Eukaryotic translation initiation factor 5 (EIF5) in Equus caballus

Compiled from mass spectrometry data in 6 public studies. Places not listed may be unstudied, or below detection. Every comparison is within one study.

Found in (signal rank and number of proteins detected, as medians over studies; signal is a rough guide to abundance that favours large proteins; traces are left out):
• myofibroblasts | no. 660 of 3200 (1 study)
• articular cartilage | no. 750 of 3000 (1 study)
• right ventricle | no. 1400 of 4600 (1 study)
• endometrium | no. 1100 of 2000 (1 study)
• left atrium | no. 1600 of 3800 (2 studies, 1500 to 1700)
• left ventricle | no. 1600 of 3600 (2 studies, 1400 to 1700)
• right atrium | no. 1600 of 3900 (2 studies, 1500 to 1800)
• superficial digital flexor tendon | no. 1800 of 4600 (1 study)
• common digital extensor tendon | no. 2000 of 3800 (1 study)
• deep digital flexor tendon | no. 2100 of 3900 (1 study)